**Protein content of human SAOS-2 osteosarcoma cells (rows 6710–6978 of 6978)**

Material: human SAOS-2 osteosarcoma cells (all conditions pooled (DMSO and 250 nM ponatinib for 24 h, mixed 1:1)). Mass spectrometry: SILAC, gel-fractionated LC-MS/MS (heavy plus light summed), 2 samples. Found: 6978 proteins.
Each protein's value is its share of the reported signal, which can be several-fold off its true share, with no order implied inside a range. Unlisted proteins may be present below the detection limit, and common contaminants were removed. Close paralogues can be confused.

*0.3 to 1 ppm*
A6NG32; AADAT (Kynurenine/alpha-aminoadipate aminotransferase, mitochondrial) [Q8N5Z0]; ABCC5 (ATP-binding cassette sub-family C member 5) [O15440]; AGGF1 (Angiogenic factor with G patch and FHA domains 1) [Q8N302]; ALG13 (UDP-N-acetylglucosamine transferase subunit ALG13) [Q9NP73]; AMBRA1 (Activating molecule in BECN1-regulated autophagy protein 1) [Q9C0C7]; ANKRD13C (Ankyrin repeat domain-containing protein 13C) [Q8N6S4]; ANKRD34A (Ankyrin repeat domain-containing protein 34A) [Q69YU3]; APC (Adenomatous polyposis coli protein) [P25054]; APOBEC3B/APOBEC3A (DNA dC->dU-editing enzyme APOBEC-3B) [Q9UH17]; APTX (Aprataxin) [Q7Z2E3]; ARHGAP19 (Rho GTPase-activating protein 19) [Q14CB8]; ARHGEF26 (Rho guanine nucleotide exchange factor 26) [Q96DR7]; ARID3A (AT-rich interactive domain-containing protein 3A) [Q99856]; ARID4B (AT-rich interactive domain-containing protein 4B) [Q4LE39]; ARK2N (Protein ARK2N) [Q96B23].
ARVCF (Splicing regulator ARVCF) [O00192]; ATP2A1 (Sarcoplasmic/endoplasmic reticulum calcium ATPase 1) [O14983]; BCL2 (Apoptosis regulator Bcl-2) [P10415]; BICRA (BRD4-interacting chromatin-remodeling complex-associated protein) [Q9NZM4]; BLTP2 (Bridge-like lipid transfer protein family member 2) [Q14667]; BTRC (F-box/WD repeat-containing protein 1A) [Q9Y297]; CA2 (Carbonic anhydrase 2) [P00918]; CA3 (Carbonic anhydrase 3) [P07451]; CAVIN3 (Caveolae-associated protein 3) [Q969G5]; CBLB (E3 ubiquitin-protein ligase CBL-B) [Q13191]; CCDC28A (Coiled-coil domain-containing protein 28A) [Q8IWP9]; CDC27 (Cell division cycle protein 27 homolog) [P30260]; CDC45 (Cell division control protein 45 homolog) [O75419]; CENPI (Centromere protein I) [Q92674]; CEP350 (Centrosome-associated protein 350) [Q5VT06]; CFAP36 (Cilia- and flagella-associated protein 36) [Q96G28].
CHD2 (Chromodomain-helicase-DNA-binding protein 2) [O14647]; CHN1 (N-chimaerin) [P15882]; CHST3 (Carbohydrate sulfotransferase 3) [Q7LGC8]; CNKSR3 (Connector enhancer of kinase suppressor of ras 3) [Q6P9H4]; CSDE1 (Cold shock domain-containing protein E1) [O75534]; CTDSP1 (Carboxy-terminal domain RNA polymerase II polypeptide A small phosphatase 1) [Q9GZU7]; CWC25 (Pre-mRNA-splicing factor CWC25 homolog) [Q9NXE8]; CYTH1 (Cytohesin-1) [Q15438]; DCBLD1 (Discoidin, CUB and LCCL domain-containing protein 1) [Q8N8Z6]; DCUN1D3 (DCN1-like protein 3) [Q8IWE4]; DDX54 (ATP-dependent RNA helicase DDX54) [Q8TDD1]; DIXDC1 (Dixin) [Q155Q3]; DLG1 (Disks large homolog 1) [Q12959]; DNAJC30 (DnaJ homolog subfamily C member 30, mitochondrial) [Q96LL9]; DOCK9 (Dedicator of cytokinesis protein 9) [Q9BZ29]; DPH2 (2-(3-amino-3-carboxypropyl)histidine synthase subunit 2) [Q9BQC3].
DPY19L3 (Protein C-mannosyl-transferase DPY19L3) [Q6ZPD9]; E2F7 (Transcription factor E2F7) [Q96AV8]; EDEM2 (ER degradation-enhancing alpha-mannosidase-like protein 2) [Q9BV94]; FBXL3 (F-box/LRR-repeat protein 3) [Q9UKT7]; FBXO4 (F-box only protein 4) [Q9UKT5]; FBXO9 (F-box only protein 9) [Q9UK97]; FBXW8 (F-box/WD repeat-containing protein 8) [Q8N3Y1]; FCHSD2 (F-BAR and double SH3 domains protein 2) [O94868]; FCSK (L-fucose kinase) [Q8N0W3]; FEM1B (Protein fem-1 homolog B) [Q9UK73]; FIG4 (Polyphosphoinositide phosphatase) [Q92562]; FKBP8 (Peptidyl-prolyl cis-trans isomerase FKBP8) [Q14318]; FOXP2 (Forkhead box protein P2) [O15409]; HASPIN (Serine/threonine-protein kinase haspin) [Q8TF76]; HCFC2 (Host cell factor 2) [Q9Y5Z7]; HERPUD1 (Homocysteine-responsive endoplasmic reticulum-resident ubiquitin-like domain member 1 protein) [Q15011].
HINT3 (Adenosine 5'-monophosphoramidase HINT3) [Q9NQE9]; IFI44 (Interferon-induced protein 44) [Q8TCB0]; IGFL3 (Insulin growth factor-like family member 3) [Q6UXB1]; INPP5B (Type II inositol 1,4,5-trisphosphate 5-phosphatase) [P32019]; ITFG2 (KICSTOR complex protein ITFG2) [Q969R8]; ITPRID2 (Protein ITPRID2) [P28290]; KANSL2 (KAT8 regulatory NSL complex subunit 2) [Q9H9L4]; KAT14 (Cysteine-rich protein 2-binding protein) [Q9H8E8]; KCTD10 (BTB/POZ domain-containing adapter for CUL3-mediated RhoA degradation protein 3) [Q9H3F6]; KCTD3 (BTB/POZ domain-containing protein KCTD3) [Q9Y597]; KDM2B (Lysine-specific demethylase 2B) [Q8NHM5]; KIAA0586 (Protein TALPID3) [Q9BVV6]; KIAA1671 (Uncharacterized protein KIAA1671) [Q9BY89]; KIF2A (Kinesin-like protein KIF2A) [O00139]; KLC1 (Kinesin light chain 1) [Q07866]; KLHDC3 (Kelch domain-containing protein 3) [Q9BQ90].
KRT19 (Keratin, type I cytoskeletal 19) [P08727]; KRT8 (Keratin, type II cytoskeletal 8) [P05787]; LARP1B (La-related protein 1B) [Q659C4]; LIMK2 (LIM domain kinase 2) [P53671]; LRP12 (Low-density lipoprotein receptor-related protein 12) [Q9Y561]; MAFB/MAFA (Transcription factor MafB) [Q9Y5Q3]; MAPK12 (Mitogen-activated protein kinase 12) [P53778]; MARF1 (Meiosis regulator and mRNA stability factor 1) [Q9Y4F3]; MEX3C (RNA-binding E3 ubiquitin-protein ligase MEX3C) [Q5U5Q3]; MEX3D (RNA-binding protein MEX3D) [Q86XN8]; Mgu (Uroporphyrinogen-III synthase) [P10746]; MND1 (Meiotic nuclear division protein 1 homolog) [Q9BWT6]; MTFMT (Methionyl-tRNA formyltransferase, mitochondrial) [Q96DP5]; MTPAP (Poly(A) RNA polymerase, mitochondrial) [Q9NVV4]; MZT2A (Mitotic-spindle organizing protein 2A) [Q6P582]; NAPB (Beta-soluble NSF attachment protein) [Q9H115].
NCOA3 (Nuclear receptor coactivator 3) [Q9Y6Q9]; NDEL1 (Nuclear distribution protein nudE-like 1) [Q9GZM8]; NDUFAF5 (Arginine-hydroxylase NDUFAF5, mitochondrial) [Q5TEU4]; NEK4 (Serine/threonine-protein kinase Nek4) [P51957]; NFAT5 (Nuclear factor of activated T-cells 5) [O94916]; NFKBIB (NF-kappa-B inhibitor beta) [Q15653]; NFXL1 (NF-X1-type zinc finger protein NFXL1) [Q6ZNB6]; NINJ1 (Ninjurin-1) [Q92982]; NIPA2 (Magnesium transporter NIPA2) [Q8N8Q9]; NME2 (Nucleoside diphosphate kinase B) [P22392]; NOLC1 (Nucleolar and coiled-body phosphoprotein 1) [Q14978]; NSL1 (Kinetochore-associated protein NSL1 homolog) [Q96IY1]; NSMAF (Protein FAN) [Q92636]; NTNG1 (Netrin-G1) [Q9Y2I2]; NUFIP1 (FMR1-interacting protein NUFIP1) [Q9UHK0]; OSBPL6 (Oxysterol-binding protein-related protein 6) [Q9BZF3].
OSCP1 (Protein OSCP1) [Q8WVF1]; PAAT (ATPase PAAT) [Q9H8K7]; PAN2 (PAN2-PAN3 deadenylation complex catalytic subunit PAN2) [Q504Q3]; PANK2 (Pantothenate kinase 2, mitochondrial) [Q9BZ23]; PGK2 (Phosphoglycerate kinase 2) [P07205]; PHF21A (PHD finger protein 21A) [Q96BD5]; PHLPP2 (PH domain leucine-rich repeat-containing protein phosphatase 2) [Q6ZVD8]; PLCE1 (1-phosphatidylinositol 4,5-bisphosphate phosphodiesterase epsilon-1) [Q9P212]; PLCG1 (1-phosphatidylinositol 4,5-bisphosphate phosphodiesterase gamma-1) [P19174]; PLCG2 (1-phosphatidylinositol 4,5-bisphosphate phosphodiesterase gamma-2) [P16885]; PLEKHG2 (Pleckstrin homology domain-containing family G member 2) [Q9H7P9]; PLEKHG3 (Pleckstrin homology domain-containing family G member 3) [A1L390]; PLPP6 (Polyisoprenoid diphosphate/phosphate phosphohydrolase PLPP6) [Q8IY26]; PNPLA4 (Patatin-like phospholipase domain-containing protein 4) [P41247]; POMGNT1 (Protein O-linked-mannose beta-1,2-N-acetylglucosaminyltransferase 1) [Q8WZA1]; PORCN (Protein-serine O-palmitoleoyltransferase porcupine) [Q9H237].
PPCDC (Phosphopantothenoylcysteine decarboxylase) [Q96CD2]; PPP2R3B (Serine/threonine-protein phosphatase 2A regulatory subunit B'' subunit beta) [Q9Y5P8]; PRDM2 (PR domain zinc finger protein 2) [Q13029]; PSRC1 (Proline/serine-rich coiled-coil protein 1) [Q6PGN9]; PTPRG (Receptor-type tyrosine-protein phosphatase gamma) [P23470]; PTTG1 (Securin) [O95997]; PUM1 (Pumilio homolog 1) [Q14671]; PWWP2A (PWWP domain-containing protein 2A) [Q96N64]; PXDC1 (PX domain-containing protein 1) [Q5TGL8]; RAB11FIP2 (Rab11 family-interacting protein 2) [Q7L804]; RAB39A (Ras-related protein Rab-39A) [Q14964]; RAD51 (DNA repair protein RAD51 homolog 1) [Q06609]; RAD54B (DNA repair and recombination protein RAD54B) [Q9Y620]; RAI1 (Retinoic acid-induced protein 1) [Q7Z5J4]; RBFA (Putative ribosome-binding factor A, mitochondrial) [Q8N0V3]; RBM4B (RNA-binding protein 4B) [Q9BQ04].
RBMS1 (RNA-binding motif, single-stranded-interacting protein 1) [P29558]; RBMXL1 (RNA binding motif protein, X-linked-like-1) [Q96E39]; RC3H1 (Roquin-1) [Q5TC82]; RCAN1 (Calcipressin-1) [P53805]; RCOR2 (REST corepressor 2) [Q8IZ40]; RECK (Reversion-inducing cysteine-rich protein with Kazal motifs) [O95980]; RELL1 (RELT-like protein 1) [Q8IUW5]; RGPD8/RGPD5 (RANBP2-like and GRIP domain-containing protein 8) [O14715]; RGS12 (Regulator of G-protein signaling 12) [O14924]; RIGI (Antiviral innate immune response receptor RIG-I) [O95786]; RIOK3 (Serine/threonine-protein kinase RIO3) [O14730]; RIT1 (GTP-binding protein Rit1) [Q92963]; RNASET2 (Ribonuclease T2) [O00584]; RNF166 (E3 ubiquitin-protein ligase RNF166) [Q96A37]; RNF34 (E3 ubiquitin-protein ligase RNF34) [Q969K3]; RPS6KC1 (Ribosomal protein S6 kinase delta-1) [Q96S38].
RTEL1 (Regulator of telomere elongation helicase 1) [Q9NZ71]; S100A14 (Protein S100-A14) [Q9HCY8]; SCAPER (S phase cyclin A-associated protein in the endoplasmic reticulum) [Q9BY12]; SCARF2 (Scavenger receptor class F member 2) [Q96GP6]; SCML2 (Sex comb on midleg-like protein 2) [Q9UQR0]; SCNM1 (Sodium channel modifier 1) [Q9BWG6]; SERAC1 (Protein SERAC1) [Q96JX3]; SESN1 (Sestrin-1) [Q9Y6P5]; SESN3 (Sestrin-3) [P58005]; SETD2 (Histone-lysine N-methyltransferase SETD2) [Q9BYW2]; SH3BP5L (SH3 domain-binding protein 5-like) [Q7L8J4]; SHKBP1 (SH3KBP1-binding protein 1) [Q8TBC3]; SIMC1 (SUMO-interacting motif-containing protein 1) [Q8NDZ2]; SIX5 (Homeobox protein SIX5) [Q8N196]; SLC25A21 (Mitochondrial 2-oxodicarboxylate carrier) [Q9BQT8]; SLC2A13 (Proton myo-inositol cotransporter) [Q96QE2].
SLC3A2 (Amino acid transporter heavy chain SLC3A2) [P08195]; SLC46A1 (Proton-coupled folate transporter) [Q96NT5]; SLC6A9 (Sodium- and chloride-dependent glycine transporter 1) [P48067]; SMARCB1 (SWI/SNF-related matrix-associated actin-dependent regulator of chromatin subfamily B member 1) [Q12824]; SP3 (Transcription factor Sp3) [Q02447]; SRD5A3 (Polyprenal reductase) [Q9H8P0]; STAU1 (Double-stranded RNA-binding protein Staufen homolog 1) [O95793]; STX16 (Syntaxin-16) [O14662]; TAOK2 (Serine/threonine-protein kinase TAO2) [Q9UL54]; TBC1D22B (TBC1 domain family member 22B) [Q9NU19]; TECPR1 (Tectonin beta-propeller repeat-containing protein 1) [Q7Z6L1]; TECPR2 (Tectonin beta-propeller repeat-containing protein 2) [O15040]; TIPIN (TIMELESS-interacting protein) [Q9BVW5]; TLCD1 (TLC domain-containing protein 1) [Q96CP7]; TMCO4 (Transmembrane and coiled-coil domain-containing protein 4) [Q5TGY1]; TMEM128 (Transmembrane protein 128) [Q5BJH2].
TMEM9B (Transmembrane protein 9B) [Q9NQ34]; TNFRSF10A (Tumor necrosis factor receptor superfamily member 10A) [O00220]; TNIK (TRAF2 and NCK-interacting protein kinase) [Q9UKE5]; TNRC6C (Trinucleotide repeat-containing gene 6C protein) [Q9HCJ0]; TPPP3 (Tubulin polymerization-promoting protein family member 3) [Q9BW30]; TRAPPC14 (Trafficking protein particle complex subunit 14) [Q8WVR3]; TRIM46 (Tripartite motif-containing protein 46) [Q7Z4K8]; TRIOBP (TRIO and F-actin-binding protein) [Q9H2D6]; TRPC4AP (Short transient receptor potential channel 4-associated protein) [Q8TEL6]; TSPAN10 (Tetraspanin-10) [Q9H1Z9]; TTC17 (Tetratricopeptide repeat protein 17) [Q96AE7]; TTLL7 (Tubulin polyglutamylase TTLL7) [Q6ZT98]; TUB (Tubby protein homolog) [P50607]; TULP4 (Tubby-related protein 4) [Q9NRJ4]; TYSND1 (Peroxisomal leader peptide-processing protease) [Q2T9J0]; UBE2E2 (Ubiquitin-conjugating enzyme E2 E2) [Q96LR5].
UBE3B (Ubiquitin-protein ligase E3B) [Q7Z3V4]; UNC119 (Protein unc-119 homolog A) [Q13432]; UPP1 (Uridine phosphorylase 1) [Q16831]; USP46 (Ubiquitin carboxyl-terminal hydrolase 46) [P62068]; WASHC2A (WASH complex subunit 2A) [Q641Q2]; WDR89 (WD repeat-containing protein 89) [Q96FK6]; WHAMM (WASP homolog-associated protein with actin, membranes and microtubules) [Q8TF30]; XPA (DNA repair protein complementing XP-A cells) [P23025]; XRCC3 (DNA repair protein XRCC3) [O43542]; YAE1 (Protein YAE1 homolog) [Q9NRH1]; YJU2B (Probable splicing factor YJU2B) [P13994]; ZBED5 (Zinc finger BED domain-containing protein 5) [Q49AG3]; ZC3H14 (Zinc finger CCCH domain-containing protein 14) [Q6PJT7]; ZCRB1 (Zinc finger CCHC-type and RNA-binding motif-containing protein 1) [Q8TBF4]; ZEB2 (Zinc finger E-box-binding homeobox 2) [O60315]; ZFAND5 (AN1-type zinc finger protein 5) [O76080].
ZMYM1 (Zinc finger MYM-type protein 1) [Q5SVZ6]; ZNF106 (Zinc finger protein 106) [Q9H2Y7]; ZNF581 (Zinc finger protein 581) [Q9P0T4]; ZNF608 (Zinc finger protein 608) [Q9ULD9]; ZNF618 (Zinc finger protein 618) [Q5T7W0]; ZNF639 (Zinc finger protein 639) [Q9UID6]; ZSCAN18 (Zinc finger and SCAN domain-containing protein 18) [Q8TBC5].

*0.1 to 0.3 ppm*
AR (Androgen receptor) [P10275]; ATP9B (Probable phospholipid-transporting ATPase IIB) [O43861]; BTN3A1 (Butyrophilin subfamily 3 member A1) [O00481]; C11orf96 (Uncharacterized protein C11orf96) [Q7Z7L8]; C3orf38 (Uncharacterized protein C3orf38) [Q5JPI3]; CEBPB (CCAAT/enhancer-binding protein beta) [P17676]; CLK1 (Dual specificity protein kinase CLK1) [P49759]; COBLL1 (Cordon-bleu protein-like 1) [Q53SF7]; CYTH2 (Cytohesin-2) [Q99418]; DNMT3A (DNA (cytosine-5)-methyltransferase 3A) [Q9Y6K1]; EMILIN2 (EMILIN-2) [Q9BXX0].
FAM221A (Protein FAM221A) [A4D161]; FBXW5 (F-box/WD repeat-containing protein 5) [Q969U6]; GTF2A1 (Transcription initiation factor IIA subunit 1) [P52655]; HOXD4 (Homeobox protein Hox-D4) [P09016]; INO80E (INO80 complex subunit E) [Q8NBZ0]; LRP6 (Low-density lipoprotein receptor-related protein 6) [O75581]; LYN (Tyrosine-protein kinase Lyn) [P07948]; MAGEA12 (Melanoma-associated antigen 12) [P43365]; MIS18BP1 (Mis18-binding protein 1) [Q6P0N0]; MTRF1 (Peptide chain release factor 1, mitochondrial) [O75570]; PCDHGA11 (Protocadherin gamma-A11) [Q9Y5H2].
PTPRU (Receptor-type tyrosine-protein phosphatase U) [Q92729]; R3HCC1 (R3H and coiled-coil domain-containing protein 1) [Q9Y3T6]; RFWD3 (E3 ubiquitin-protein ligase RFWD3) [Q6PCD5]; SLC1A3 (Excitatory amino acid transporter 1) [P43003]; SLC25A18 (Mitochondrial glutamate carrier 2) [Q9H1K4]; SPTLC3 (Serine palmitoyltransferase 3) [Q9NUV7]; SS18L2 (SS18-like protein 2) [Q9UHA2]; TAF3 (Transcription initiation factor TFIID subunit 3) [Q5VWG9]; TP53INP2 (Tumor protein p53-inducible nuclear protein 2) [Q8IXH6]; UBN1 (Ubinuclein-1) [Q9NPG3]; WWC3 (Protein WWC3) [Q9ULE0].
ZNF217 (Zinc finger protein 217) [O75362]; ZNF445 (Zinc finger protein 445) [P59923].

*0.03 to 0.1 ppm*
JPH2 (Junctophilin-2) [Q9BR39]; PLXNB3 (Plexin-B3) [Q9ULL4]; SLC50A1 (Sugar transporter SWEET1) [Q9BRV3].